# Xndc1, Xndc1-transient receptor potential cation channel, subfamily C, member 2 readthrough, Mus musculus

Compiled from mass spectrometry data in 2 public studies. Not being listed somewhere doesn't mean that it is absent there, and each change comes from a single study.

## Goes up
- primary CD4+ T cells from mice transduced with a Foxk1 vector vs primary CD4+ T cells from mice transduced with an empty vector; FOXK1 overexpression vs empty vector, both activated with CD3/CD28 for 48 h: 1.8× (n=4)

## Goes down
- splenic CD23+ B cells from mice, purified and stimulated in vitro; TLR9 ligand added vs none, in wild-type B cells stimulated with anti-IgM and anti-CD40: 1.9× (n=4)
- splenic CD23+ B cells from mice, purified and stimulated in vitro; TLR9 ligand added vs none, in Rock1 knockout B cells stimulated with anti-IgM and anti-CD40: 1.9× (n=4)
- primary CD4+ T cells from mice transduced with an empty vector; CD3/CD28 activation for 48 h vs non-stimulated, empty vector: 1.9× (n=4)